**VIT_06s0004g04390 (UDP-glucuronate decarboxylase), Vitis vinifera**

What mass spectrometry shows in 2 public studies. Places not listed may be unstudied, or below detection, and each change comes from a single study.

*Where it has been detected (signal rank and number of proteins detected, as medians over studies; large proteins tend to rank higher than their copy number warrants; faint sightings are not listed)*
leaf petiole (Vitis vinifera with Grapevine red blotch virus) — #1200 of 4000 (1 study)
leaf petiole — #1900 of 3900 (1 study)

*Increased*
berry mesocarp of Niagara Rosada grapevine; veraison vs pre-veraison: 2.6× (n=3)
berry mesocarp of Niagara Rosada grapevine; post-veraison vs pre-veraison: 5.4× (n=3)
berry mesocarp of Niagara Rosada grapevine; post-veraison vs veraison: 2.1× (n=3)